# DUF985 and Cupin, RmlC-type domain protein (RHTO_03467), Rhodotorula toruloides

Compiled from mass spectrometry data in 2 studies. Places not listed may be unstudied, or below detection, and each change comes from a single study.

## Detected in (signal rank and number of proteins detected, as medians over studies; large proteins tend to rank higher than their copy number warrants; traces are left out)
• cultured cells  rank 1400 of 2800 (1 study)

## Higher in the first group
• 120 h stationary phase vs 48 h exponential phase, in Rhodotorula toruloides cells grown on xylose in batch bioreactors: 2.6-fold (n=3)
• 168 h late stationary phase vs 48 h exponential phase, in Rhodotorula toruloides cells grown on xylose in batch bioreactors: 2-fold (n=3)